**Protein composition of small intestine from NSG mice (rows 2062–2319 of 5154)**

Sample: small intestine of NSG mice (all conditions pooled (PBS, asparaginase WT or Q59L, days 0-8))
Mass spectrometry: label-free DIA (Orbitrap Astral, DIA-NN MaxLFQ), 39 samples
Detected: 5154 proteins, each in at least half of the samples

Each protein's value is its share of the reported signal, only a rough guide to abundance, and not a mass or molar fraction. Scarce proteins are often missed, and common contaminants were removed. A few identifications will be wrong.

2062. Rac1	94 ppm
2063. Rabl3	94 ppm
2064. Mrpl15	94 ppm
2065. Prpsap2	94 ppm
2066. Lsm12	94 ppm
2067. Pfkl	94 ppm
2068. Fmr1	94 ppm
2069. Apol9b	93 ppm
2070. Ckap4	93 ppm
2071. Src	93 ppm
2072. Ndufs7	93 ppm
2073. Ap3s1	93 ppm
2074. Dhrs7b	93 ppm
2075. Copz1	93 ppm
2076. Eif4g3	93 ppm
2077. Sumo2	93 ppm
2078. Trim30a	93 ppm
2079. Letm1	93 ppm
2080. Erc1	93 ppm
2081. Lancl2	93 ppm
2082. Arfgap1	93 ppm
2083. Sptlc1	93 ppm
2084. Itih5	93 ppm
2085. Dnm1l	93 ppm
2086. Stx5	93 ppm
2087. Pgm2l1	93 ppm
2088. Prkra	93 ppm
2089. Arfgap2	93 ppm
2090. Kctd12	93 ppm
2091. Aldh4a1	92 ppm
2092. Acnat2	92 ppm
2093. Larp7	92 ppm
2094. Swap70	92 ppm
2095. Lrba	92 ppm
2096. Ogt	92 ppm
2097. D2hgdh	92 ppm
2098. Arhgef7	92 ppm
2099. Actr10	92 ppm
2100. Itln1	92 ppm
2101. Spta1	92 ppm
2102. Ptk2	92 ppm
2103. Tfrc	92 ppm
2104. Kif2a	92 ppm
2105. B4galnt1	92 ppm
2106. Engase	92 ppm
2107. Clns1a	92 ppm
2108. Wnk1	92 ppm
2109. Mrpl44	92 ppm
2110. Pold3	91 ppm
2111. Bnip1	91 ppm
2112. Arid4b	91 ppm
2113. Tsg101	91 ppm
2114. Rars2	91 ppm
2115. Nemf	91 ppm
2116. Wdr77	91 ppm
2117. Exoc3l4	91 ppm
2118. Ppme1	91 ppm
2119. Lsm14a	91 ppm
2120. Sec63	91 ppm
2121. Wdfy1	91 ppm
2122. Dnajc2	91 ppm
2123. Usp47	91 ppm
2124. Slc7a8	91 ppm
2125. Bcar1	91 ppm
2126. Mrps30	91 ppm
2127. Fmo2	91 ppm
2128. Nptn	91 ppm
2129. Gnas	91 ppm
2130. Ehmt1	90 ppm
2131. Rnasel	90 ppm
2132. Ptgr2	90 ppm
2133. Man2a1	90 ppm
2134. Man2b1	90 ppm
2135. Tspan15	90 ppm
2136. Cnnm4	90 ppm
2137. Golga2	90 ppm
2138. M6pr	90 ppm
2139. Pycr2	90 ppm
2140. Rabgap1	90 ppm
2141. Ppil3	90 ppm
2142. Rtf2	90 ppm
2143. Atad2b	90 ppm
2144. P3h1	89 ppm
2145. Tex264	89 ppm
2146. Taco1	89 ppm
2147. Ppp4c	89 ppm
2148. F13a1	89 ppm
2149. Cbx5	89 ppm
2150. Atp6v1f	89 ppm
2151. Pakap	89 ppm
2152. Rgn	89 ppm
2153. Mrpl27	89 ppm
2154. Naprt	89 ppm
2155. Abr	89 ppm
2156. Csrp2	89 ppm
2157. Csf2rb	89 ppm
2158. Fnbp1l	89 ppm
2159. Pgam5	89 ppm
2160. Asl	89 ppm
2161. Slc34a2	89 ppm
2162. Setd3	88 ppm
2163. Trim2	88 ppm
2164. Tha1	88 ppm
2165. Dis3l2	88 ppm
2166. Clip1	88 ppm
2167. Camk1	88 ppm
2168. Aldoc	88 ppm
2169. Adgrg7	88 ppm
2170. Lipe	88 ppm
2171. Lyn	88 ppm
2172. Prpf4	88 ppm
2173. Atp6v1g1	88 ppm
2174. Gmppa	88 ppm
2175. Stk10	88 ppm
2176. Timm50	88 ppm
2177. B2m	87 ppm
2178. Polr2b	87 ppm
2179. Phyh	87 ppm
2180. Cyp3a25	87 ppm
2181. Emc8	87 ppm
2182. Atp2b4	87 ppm
2183. Hdhd2	87 ppm
2184. Fkbp11	87 ppm
2185. Mrpl49	87 ppm
2186. Apmap	87 ppm
2187. Noc4l	87 ppm
2188. Cnn2	87 ppm
2189. Ptprc	87 ppm
2190. Psme4	87 ppm
2191. Cbr3	87 ppm
2192. Nubp2	86 ppm
2193. Cops2	86 ppm
2194. Pdxk	86 ppm
2195. Eif2b3	86 ppm
2196. Arhgap17	86 ppm
2197. Blvrb	86 ppm
2198. Rbm22	86 ppm
2199. Washc2	86 ppm
2200. Sepsecs	86 ppm
2201. Acox3	86 ppm
2202. Itpr1	86 ppm
2203. Akr1b10	86 ppm
2204. Rexo2	86 ppm
2205. Cap2	86 ppm
2206. Sin3a	86 ppm
2207. Tbl3	85 ppm
2208. Ufd1	85 ppm
2209. Ptprf	85 ppm
2210. Efl1	85 ppm
2211. Elac2	85 ppm
2212. Ca1	85 ppm
2213. Cpsf3	85 ppm
2214. Pla2g4a	85 ppm
2215. Tap2	85 ppm
2216. Edc4	85 ppm
2217. Hexa	85 ppm
2218. Larp4	85 ppm
2219. Huwe1	85 ppm
2220. Hcls1	85 ppm
2221. Fcgrt	85 ppm
2222. Hnrnpul1	85 ppm
2223. Icam1	85 ppm
2224. Slc12a7	84 ppm
2225. Dynll2	84 ppm
2226. Ano6	84 ppm
2227. L2hgdh	84 ppm
2228. Ascc3	84 ppm
2229. Agrn	84 ppm
2230. Esyt1	84 ppm
2231. Ablim1	84 ppm
2232. Gss	84 ppm
2233. Acadsb	84 ppm
2234. Thoc5	84 ppm
2235. Pld4	84 ppm
2236. Ap1s1	84 ppm
2237. Timm44	84 ppm
2238. Tomm70	84 ppm
2239. Ankrd17	84 ppm
2240. Gls	84 ppm
2241. Gcat	84 ppm
2242. Ugt2a3	84 ppm
2243. Fam3b	84 ppm
2244. Ranbp3	84 ppm
2245. Hsd11b1	84 ppm
2246. Stub1	84 ppm
2247. Rcn1	83 ppm
2248. Coq5	83 ppm
2249. Cdc42bpb	83 ppm
2250. Gps1	83 ppm
2251. Soat2	83 ppm
2252. Ccdc124	83 ppm
2253. Mrpl11	83 ppm
2254. Eipr1	83 ppm
2255. Dtna	83 ppm
2256. Slc25a13	83 ppm
2257. Rab25	83 ppm
2258. Rap2c	83 ppm
2259. Fech	83 ppm
2260. Hspa14	83 ppm
2261. Eps15l1	83 ppm
2262. Glb1	83 ppm
2263. Myof	83 ppm
2264. Bcam	83 ppm
2265. Duox2	83 ppm
2266. Pwp1	83 ppm
2267. Pdcd4	83 ppm
2268. Creld2	83 ppm
2269. Sf1	83 ppm
2270. Lgals3	83 ppm
2271. Cyp2j5	83 ppm
2272. Mrpl41	83 ppm
2273. Iigp1	83 ppm
2274. Rab3gap2	82 ppm
2275. Pdia5	82 ppm
2276. Sema4b	82 ppm
2277. Ddx60	82 ppm
2278. Rwdd1	82 ppm
2279. Exoc7	82 ppm
2280. Cc2d1b	82 ppm
2281. Hpcal1	82 ppm
2282. Rpap3	82 ppm
2283. Tmem43	82 ppm
2284. Ano10	82 ppm
2285. Slk	82 ppm
2286. Gucy2c	82 ppm
2287. Cers2	82 ppm
2288. H6pd	81 ppm
2289. Gbf1	81 ppm
2290. Gnaq	81 ppm
2291. Gtf3c4	81 ppm
2292. Bin1	81 ppm
2293. Cdk5	81 ppm
2294. Ecsit	81 ppm
2295. Klc1	81 ppm
2296. Hdac2	81 ppm
2297. Sec24c	81 ppm
2298. Dcakd	81 ppm
2299. Dip2b	81 ppm
2300. Nipsnap3b	81 ppm
2301. Arid1a	81 ppm
2302. Itga2	81 ppm
2303. Tiprl	81 ppm
2304. Itih4	81 ppm
2305. Uba6	81 ppm
2306. Ccdc25	81 ppm
2307. Msmo1	80 ppm
2308. Myo1e	80 ppm
2309. Metap2	80 ppm
2310. Eml1	80 ppm
2311. Trappc11	80 ppm
2312. Sec16a	80 ppm
2313. Selenoo	80 ppm
2314. Cpox	80 ppm
2315. Samd9l	80 ppm
2316. Hip1r	80 ppm
2317. Ces1	80 ppm
2318. Pank2	80 ppm
2319. Trim3	80 ppm